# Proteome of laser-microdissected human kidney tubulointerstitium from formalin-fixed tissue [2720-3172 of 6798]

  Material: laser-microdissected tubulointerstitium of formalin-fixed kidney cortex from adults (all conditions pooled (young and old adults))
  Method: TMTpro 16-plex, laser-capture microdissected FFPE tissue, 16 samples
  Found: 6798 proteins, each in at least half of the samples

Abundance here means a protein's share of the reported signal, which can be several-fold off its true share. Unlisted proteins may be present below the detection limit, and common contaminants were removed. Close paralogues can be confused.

  PARP10 [Q53GL7]	72 ppm
  ALG5 [Q9Y673]	72 ppm
  FBXO2 [Q9UK22]	72 ppm
  TTLL12 [Q14166]	72 ppm
  MUC13 [Q9H3R2]	72 ppm
  SCAMP3 [O14828]	72 ppm
  DDX21 [Q9NR30]	72 ppm
  FAF2 [Q96CS3]	72 ppm
  EEF1E1 [O43324]	72 ppm
  VPS33B [Q9H267]	72 ppm
  CPSF1 [Q10570]	72 ppm
  AIP [O00170]	72 ppm
  TRIP6 [Q15654]	72 ppm
  UBE2M [P61081]	72 ppm
  COL21A1 [Q96P44]	72 ppm
  MRPS15 [P82914]	72 ppm
  THY1 [P04216]	72 ppm
  MECR [Q9BV79]	71 ppm
  AKAP1 [Q92667]	71 ppm
  CNPY2 [Q9Y2B0]	71 ppm
  CDH11 [P55287]	71 ppm
  TOMM34 [Q15785]	71 ppm
  RNLS [Q5VYX0]	71 ppm
  NAT1 [P18440]	71 ppm
  CHMP4A [Q9BY43]	71 ppm
  SERPINB9 [P50453]	71 ppm
  TMED9 [Q9BVK6]	71 ppm
  CSTF2 [P33240]	71 ppm
  ABCF2 [Q9UG63]	71 ppm
  RAB12 [Q6IQ22]	71 ppm
  ATP5IF1 [Q9UII2]	71 ppm
  COMMD5 [Q9GZQ3]	71 ppm
  MPO [P05164]	71 ppm
  CD44 [P16070]	71 ppm
  TK2 [O00142]	71 ppm
  MRC2 [Q9UBG0]	71 ppm
  TIAL1 [Q01085]	71 ppm
  NDUFA6 [P56556]	71 ppm
  DDX18 [Q9NVP1]	71 ppm
  IGHV4-38-2/IGHV4-30-4/IGHV4-61/… [P0DP08]	71 ppm
  LAMA2 [P24043]	71 ppm
  UQCRH/UQCRHL [P07919]	71 ppm
  MAIP1 [Q8WWC4]	71 ppm
  SDF4 [Q9BRK5]	70 ppm
  TBK1 [Q9UHD2]	70 ppm
  MISP3 [Q96FF7]	70 ppm
  TRAPPC8 [Q9Y2L5]	70 ppm
  SLC67A1 [Q96BI1]	70 ppm
  GLRX3 [O76003]	70 ppm
  MAN1A1 [P33908]	70 ppm
  GNAI1 [P63096]	70 ppm
  GALT [P07902]	70 ppm
  STAM2 [O75886]	70 ppm
  CACYBP [Q9HB71]	70 ppm
  IGHV3-30-3/IGHV3-33/IGHV3-66/… [P0DP02]	70 ppm
  PTPN13 [Q12923]	70 ppm
  MRC1 [P22897]	70 ppm
  MRPS28 [Q9Y2Q9]	70 ppm
  APIP [Q96GX9]	70 ppm
  FKBP9 [O95302]	70 ppm
  WDFY1 [Q8IWB7]	70 ppm
  PEF1 [Q9UBV8]	70 ppm
  COG6 [Q9Y2V7]	70 ppm
  EML3 [Q32P44]	70 ppm
  DST [Q03001]	69 ppm
  DIS3 [Q9Y2L1]	69 ppm
  COL5A2 [P05997]	69 ppm
  NDUFV3 [P56181]	69 ppm
  MRPL9 [Q9BYD2]	69 ppm
  OSGEP [Q9NPF4]	69 ppm
  BAX [Q07812]	69 ppm
  BAZ1B [Q9UIG0]	69 ppm
  CTPS1 [P17812]	69 ppm
  PPID [Q08752]	69 ppm
  ERO1A [Q96HE7]	69 ppm
  SHPK [Q9UHJ6]	69 ppm
  MRPL49 [Q13405]	69 ppm
  SRSF9 [Q13242]	69 ppm
  SIRT5 [Q9NXA8]	69 ppm
  TNPO3 [Q9Y5L0]	69 ppm
  HACL1 [Q9UJ83]	69 ppm
  MRPL1 [Q9BYD6]	69 ppm
  CCDC124 [Q96CT7]	69 ppm
  YAP1 [P46937]	69 ppm
  MFN1 [Q8IWA4]	69 ppm
  PRKAA2 [P54646]	69 ppm
  THTPA [Q9BU02]	69 ppm
  RPS23 [P62266]	69 ppm
  PAK1 [Q13153]	69 ppm
  AARSD1 [Q9BTE6]	69 ppm
  BSG [P35613]	69 ppm
  UBE2K [P61086]	69 ppm
  GLTP [Q9NZD2]	69 ppm
  NXF1 [Q9UBU9]	68 ppm
  HTRA2 [O43464]	68 ppm
  AFG2A [Q8NB90]	68 ppm
  RAB35 [Q15286]	68 ppm
  GET4 [Q7L5D6]	68 ppm
  PSMB8 [P28062]	68 ppm
  PFDN6 [O15212]	68 ppm
  RIGI [O95786]	68 ppm
  ZCCHC8 [Q6NZY4]	68 ppm
  GULP1 [Q9UBP9]	68 ppm
  XAB2 [Q9HCS7]	68 ppm
  CLCNKB [P51801]	68 ppm
  TRAPPC12 [Q8WVT3]	68 ppm
  CDK5 [Q00535]	68 ppm
  ARMCX2 [Q7L311]	68 ppm
  MYDGF [Q969H8]	68 ppm
  ARHGEF1 [Q92888]	68 ppm
  MPDZ [O75970]	68 ppm
  RICTOR [Q6R327]	68 ppm
  PARS2 [Q7L3T8]	68 ppm
  ARL8B [Q9NVJ2]	68 ppm
  NUP54 [Q7Z3B4]	68 ppm
  TMED7 [Q9Y3B3]	68 ppm
  CUL4A [Q13619]	67 ppm
  CLIC5 [Q9NZA1]	67 ppm
  MRPL45 [Q9BRJ2]	67 ppm
  TPRN [Q4KMQ1]	67 ppm
  EIF3M [Q7L2H7]	67 ppm
  NIT1 [Q86X76]	67 ppm
  LAMTOR2 [Q9Y2Q5]	67 ppm
  COG2 [Q14746]	67 ppm
  CSTF1 [Q05048]	67 ppm
  COA4 [Q9NYJ1]	67 ppm
  COPS6 [Q7L5N1]	67 ppm
  RAE1 [P78406]	67 ppm
  CA4 [P22748]	67 ppm
  VPS45 [Q9NRW7]	67 ppm
  SLC7A8 [Q9UHI5]	67 ppm
  LYRM4 [Q9HD34]	67 ppm
  APOC2 [P02655]	67 ppm
  COQ7 [Q99807]	67 ppm
  AFTPH [Q6ULP2]	67 ppm
  SLC5A9 [Q2M3M2]	67 ppm
  SRPRA [P08240]	67 ppm
  NFKB1 [P19838]	67 ppm
  ENSA [O43768]	67 ppm
  HPGD [P15428]	67 ppm
  RBM15 [Q96T37]	67 ppm
  FIS1 [Q9Y3D6]	67 ppm
  CHCHD4 [Q8N4Q1]	67 ppm
  MRPL17 [Q9NRX2]	67 ppm
  PRUNE2 [Q8WUY3]	67 ppm
  NOLC1 [Q14978]	67 ppm
  RABEP2 [Q9H5N1]	67 ppm
  MARK2 [Q7KZI7]	67 ppm
  APOC1 [P02654]	66 ppm
  SPG21 [Q9NZD8]	66 ppm
  PHYHIPL [Q96FC7]	66 ppm
  PFDN5 [Q99471]	66 ppm
  SRSF5 [Q13243]	66 ppm
  STARD10 [Q9Y365]	66 ppm
  SEC61A1 [P61619]	66 ppm
  YME1L1 [Q96TA2]	66 ppm
  L3HYPDH [Q96EM0]	66 ppm
  TIPRL [O75663]	66 ppm
  CCDC51 [Q96ER9]	66 ppm
  SAP18 [O00422]	66 ppm
  APOOL [Q6UXV4]	66 ppm
  SLC35A4 [L0R6Q1]	66 ppm
  SLC27A4 [Q6P1M0]	66 ppm
  GRN [P28799]	66 ppm
  WDR37 [Q9Y2I8]	66 ppm
  CHMP2B [Q9UQN3]	66 ppm
  NUBP2 [Q9Y5Y2]	66 ppm
  GK2 [Q14410]	66 ppm
  PLRG1 [O43660]	66 ppm
  GPT2 [Q8TD30]	66 ppm
  PEX19 [P40855]	66 ppm
  NUCKS1 [Q9H1E3]	66 ppm
  GIT2 [Q14161]	66 ppm
  LYPLA2 [O95372]	66 ppm
  ATG7 [O95352]	66 ppm
  TAX1BP3 [O14907]	66 ppm
  LSM8 [O95777]	66 ppm
  ISCA2 [Q86U28]	66 ppm
  GATB [O75879]	65 ppm
  KIAA1671 [Q9BY89]	65 ppm
  PSME3 [P61289]	65 ppm
  KPNA4 [O00629]	65 ppm
  ARAF [P10398]	65 ppm
  PRPF4 [O43172]	65 ppm
  ISCU [Q9H1K1]	65 ppm
  EIF6 [P56537]	65 ppm
  PEA15 [Q15121]	65 ppm
  TRNT1 [Q96Q11]	65 ppm
  STAM [Q92783]	65 ppm
  SNTB1 [Q13884]	65 ppm
  PFDN1 [O60925]	65 ppm
  MAGI1 [Q96QZ7]	65 ppm
  RCN2 [Q14257]	65 ppm
  EBNA1BP2 [Q99848]	65 ppm
  PYM1 [Q9BRP8]	65 ppm
  DCAF1 [Q9Y4B6]	65 ppm
  WNK1 [Q9H4A3]	65 ppm
  GIGYF2 [Q6Y7W6]	65 ppm
  ENOPH1 [Q9UHY7]	65 ppm
  SERPINA6 [P08185]	65 ppm
  CTR9 [Q6PD62]	65 ppm
  POLDIP3 [Q9BY77]	65 ppm
  COPS8 [Q99627]	65 ppm
  FABP4 [P15090]	65 ppm
  ENAH [Q8N8S7]	65 ppm
  CMTR1 [Q8N1G2]	64 ppm
  BCKDK [O14874]	64 ppm
  GTPBP6 [O43824]	64 ppm
  SCAMP1 [O15126]	64 ppm
  FIBP [O43427]	64 ppm
  WDR13 [Q9H1Z4]	64 ppm
  FMR1 [Q06787]	64 ppm
  CDC73 [Q6P1J9]	64 ppm
  CADM4 [Q8NFZ8]	64 ppm
  IGSF8 [Q969P0]	64 ppm
  LBR [Q14739]	64 ppm
  OSBPL9 [Q96SU4]	64 ppm
  SLC25A42 [Q86VD7]	64 ppm
  SNAP29 [O95721]	64 ppm
  CTNNBL1 [Q8WYA6]	64 ppm
  FBXO22 [Q8NEZ5]	64 ppm
  ECM1 [Q16610]	64 ppm
  PGAM2 [P15259]	64 ppm
  COL4A6 [Q14031]	64 ppm
  GIT1 [Q9Y2X7]	64 ppm
  MISP [Q8IVT2]	64 ppm
  RIC8A [Q9NPQ8]	64 ppm
  ELP1 [O95163]	64 ppm
  HCLS1 [P14317]	64 ppm
  CLCN5 [P51795]	64 ppm
  PPP4R3A [Q6IN85]	64 ppm
  PPP6R2 [O75170]	64 ppm
  AMDHD2 [Q9Y303]	63 ppm
  CELF1 [Q92879]	63 ppm
  USP8 [P40818]	63 ppm
  COLGALT1 [Q8NBJ5]	63 ppm
  C11orf68 [Q9H3H3]	63 ppm
  PTPRK [Q15262]	63 ppm
  REEP5 [Q00765]	63 ppm
  ATP1B3 [P54709]	63 ppm
  NCLN [Q969V3]	63 ppm
  PEX1 [O43933]	63 ppm
  CARM1 [Q86X55]	63 ppm
  CLEC18A [A5D8T8]	63 ppm
  ACSM5 [Q6NUN0]	63 ppm
  SPATS2L [Q9NUQ6]	63 ppm
  DMAC2L [Q99766]	63 ppm
  OCIAD2 [Q56VL3]	63 ppm
  EIF4G3 [O43432]	63 ppm
  CTSL [P07711]	63 ppm
  CLEC3B [P05452]	63 ppm
  SLC28A1 [O00337]	63 ppm
  RASIP1 [Q5U651]	63 ppm
  GAR1 [Q9NY12]	63 ppm
  SLC34A3 [Q8N130]	63 ppm
  NDUFB1 [O75438]	63 ppm
  RPS27L [Q71UM5]	63 ppm
  CETN2 [P41208]	63 ppm
  TMPO [P42166]	63 ppm
  SSR1 [P43307]	63 ppm
  MX1 [P20591]	63 ppm
  PRPSAP1 [Q14558]	63 ppm
  PBRM1 [Q86U86]	63 ppm
  ARID1A [O14497]	63 ppm
  NELFA [Q9H3P2]	63 ppm
  UBLCP1 [Q8WVY7]	63 ppm
  EFHD2 [Q96C19]	63 ppm
  HDGFL2 [Q7Z4V5]	63 ppm
  SMAD4 [Q13485]	63 ppm
  CRABP1 [P29762]	63 ppm
  ZC3H14 [Q6PJT7]	63 ppm
  EGFR [P00533]	63 ppm
  TP53RK [Q96S44]	63 ppm
  NOP2 [P46087]	62 ppm
  FKBP1A [P62942]	62 ppm
  COG5 [Q9UP83]	62 ppm
  SPTLC1 [O15269]	62 ppm
  F11 [P03951]	62 ppm
  STIM1 [Q13586]	62 ppm
  ABCB10 [Q9NRK6]	62 ppm
  AS3MT [Q9HBK9]	62 ppm
  ZMPSTE24 [O75844]	62 ppm
  MRPL40 [Q9NQ50]	62 ppm
  USP39 [Q53GS9]	62 ppm
  TPPP [O94811]	62 ppm
  TBL2 [Q9Y4P3]	62 ppm
  CNNM3 [Q8NE01]	62 ppm
  IGKV3-11/IGKV3D-11 [P04433]	62 ppm
  COA6 [Q5JTJ3]	62 ppm
  RPTOR [Q8N122]	62 ppm
  DHRS7B [Q6IAN0]	62 ppm
  CAPS [Q13938]	62 ppm
  PUDP [Q08623]	62 ppm
  FERMT1 [Q9BQL6]	62 ppm
  DCTN3 [O75935]	62 ppm
  UBXN4 [Q92575]	62 ppm
  ABI1 [Q8IZP0]	62 ppm
  SPECC1L [Q69YQ0]	62 ppm
  GCAT [O75600]	62 ppm
  ITGB5 [P18084]	62 ppm
  NF2 [P35240]	62 ppm
  PBDC1 [Q9BVG4]	61 ppm
  HABP2 [Q14520]	61 ppm
  COG1 [Q8WTW3]	61 ppm
  SIN3A [Q96ST3]	61 ppm
  MOB1A/MOB1B [Q9H8S9]	61 ppm
  PLCB1 [Q9NQ66]	61 ppm
  SF3A2 [Q15428]	61 ppm
  SLC9A3 [P48764]	61 ppm
  GPS1 [Q13098]	61 ppm
  NECAP2 [Q9NVZ3]	61 ppm
  TACSTD2 [P09758]	61 ppm
  CNNM2 [Q9H8M5]	61 ppm
  MICOS13 [Q5XKP0]	61 ppm
  RASAL1 [O95294]	61 ppm
  NCOA5 [Q9HCD5]	61 ppm
  CD74 [P04233]	61 ppm
  NOC2L [Q9Y3T9]	61 ppm
  LCN2 [P80188]	61 ppm
  CFHR5 [Q9BXR6]	61 ppm
  MRPS18A [Q9NVS2]	61 ppm
  GTF3C1 [Q12789]	61 ppm
  GPC4 [O75487]	61 ppm
  PEBP4 [Q96S96]	61 ppm
  DCPS [Q96C86]	61 ppm
  CD109 [Q6YHK3]	61 ppm
  NUDT19 [A8MXV4]	61 ppm
  VPS25 [Q9BRG1]	61 ppm
  SNX18 [Q96RF0]	61 ppm
  CSNK2B [P67870]	61 ppm
  APOL1 [O14791]	61 ppm
  ACTL6A [O96019]	60 ppm
  KHDRBS3 [O75525]	60 ppm
  MRPL13 [Q9BYD1]	60 ppm
  CSNK2A2 [P19784]	60 ppm
  SLAIN2 [Q9P270]	60 ppm
  MRPL21 [Q7Z2W9]	60 ppm
  PDIA5 [Q14554]	60 ppm
  RDH12 [Q96NR8]	60 ppm
  CRYBG1 [Q9Y4K1]	60 ppm
  MIX23 [Q4VC31]	60 ppm
  DNAJB2 [P25686]	60 ppm
  TACC1 [O75410]	60 ppm
  FOLR1 [P15328]	60 ppm
  NCOR1 [O75376]	60 ppm
  GDPD3 [Q7L5L3]	60 ppm
  LEMD3 [Q9Y2U8]	60 ppm
  BIRC6 [Q9NR09]	60 ppm
  STXBP1 [P61764]	60 ppm
  WDR48 [Q8TAF3]	60 ppm
  MRM3 [Q9HC36]	60 ppm
  FAM91A1 [Q658Y4]	60 ppm
  CTBP1 [Q13363]	60 ppm
  SBF1 [O95248]	60 ppm
  KDM3B [Q7LBC6]	60 ppm
  EXOSC6 [Q5RKV6]	60 ppm
  SEPTIN8 [Q92599]	59 ppm
  RPRD2 [Q5VT52]	59 ppm
  TRAPPC4 [Q9Y296]	59 ppm
  TAOK3 [Q9H2K8]	59 ppm
  RASA4B/RASA4 [C9J798]	59 ppm
  RCC1L [Q96I51]	59 ppm
  NUDT16 [Q96DE0]	59 ppm
  DEPTOR [Q8TB45]	59 ppm
  IGKV2D-40/IGKV2-40 [P01614]	59 ppm
  DCTN6 [O00399]	59 ppm
  RMDN2 [Q96LZ7]	59 ppm
  PPP2R2D [Q66LE6]	59 ppm
  RAB4B [P61018]	59 ppm
  CD59 [P13987]	59 ppm
  KDM1A [O60341]	59 ppm
  DPM1 [O60762]	59 ppm
  MAN2B2 [Q9Y2E5]	59 ppm
  RABL3 [Q5HYI8]	59 ppm
  ARPIN [Q7Z6K5]	59 ppm
  COPS5 [Q92905]	59 ppm
  FUS [P35637]	59 ppm
  DAB2IP [Q5VWQ8]	59 ppm
  TSC22D4 [Q9Y3Q8]	59 ppm
  MRPL22 [Q9NWU5]	59 ppm
  CHCHD6 [Q9BRQ6]	59 ppm
  LARP4B [Q92615]	59 ppm
  NOS3 [P29474]	59 ppm
  PPFIBP2 [Q8ND30]	59 ppm
  MARS2 [Q96GW9]	59 ppm
  NUDT8 [Q8WV74]	59 ppm
  COG4 [Q9H9E3]	59 ppm
  RPL19 [P84098]	58 ppm
  MRPL32 [Q9BYC8]	58 ppm
  ARAP1 [Q96P48]	58 ppm
  NUCB2 [P80303]	58 ppm
  CTBS [Q01459]	58 ppm
  NADSYN1 [Q6IA69]	58 ppm
  VPS51 [Q9UID3]	58 ppm
  DCUN1D1 [Q96GG9]	58 ppm
  PIK3R4 [Q99570]	58 ppm
  SHC1 [P29353]	58 ppm
  SLC22A13 [Q9Y226]	58 ppm
  SCO2 [O43819]	58 ppm
  GATD1 [Q8NB37]	58 ppm
  CERT1 [Q9Y5P4]	58 ppm
  NMNAT3 [Q96T66]	58 ppm
  CHCHD2/CHCHD2P9 [Q9Y6H1]	58 ppm
  GSDMD [P57764]	58 ppm
  ELMO2 [Q96JJ3]	58 ppm
  EXOSC10 [Q01780]	58 ppm
  QKI [Q96PU8]	58 ppm
  MAGT1 [Q9H0U3]	58 ppm
  PHYKPL [Q8IUZ5]	58 ppm
  PIN1 [Q13526]	58 ppm
  GLUL [P15104]	58 ppm
  TECR [Q9NZ01]	58 ppm
  LSM2 [Q9Y333]	58 ppm
  VPS26C [O14972]	58 ppm
  TPCN1 [Q9ULQ1]	58 ppm
  FBLN7 [Q53RD9]	58 ppm
  PPBP [P02775]	58 ppm
  GCHFR [P30047]	58 ppm
  PPAT [Q06203]	58 ppm
  TRAPPC6B [Q86SZ2]	58 ppm
  SEL1L [Q9UBV2]	58 ppm
  S100A13 [Q99584]	58 ppm
  ITGB3 [P05106]	58 ppm
  VAMP2 [P63027]	58 ppm
  ARMC1 [Q9NVT9]	58 ppm
  AKR1B10 [O60218]	58 ppm
  AQR [O60306]	58 ppm
  TWF2 [Q6IBS0]	58 ppm
  AFG1L [Q8WV93]	58 ppm
  TMEM72 [A0PK05]	58 ppm
  GRB2 [P62993]	57 ppm
  SNRPF [P62306]	57 ppm
  SLC43A2 [Q8N370]	57 ppm
  COG7 [P83436]	57 ppm
  SNF8 [Q96H20]	57 ppm
  CRTAC1 [Q9NQ79]	57 ppm
  KIF1B [O60333]	57 ppm
  THOC1 [Q96FV9]	57 ppm
  CC2D1B [Q5T0F9]	57 ppm
  CTPS2 [Q9NRF8]	57 ppm
  REPS1 [Q96D71]	57 ppm
  CPNE6 [O95741]	57 ppm
  STT3B [Q8TCJ2]	57 ppm
  GIMAP8 [Q8ND71]	57 ppm
  NUBP1 [P53384]	57 ppm
  MICAL1 [Q8TDZ2]	57 ppm
  NAA10 [P41227]	57 ppm
  LIN7C [Q9NUP9]	57 ppm
  LMAN2L [Q9H0V9]	57 ppm
  CD46 [P15529]	57 ppm
  MRPS26 [Q9BYN8]	57 ppm
  C1QC [P02747]	57 ppm
  TRIM21 [P19474]	57 ppm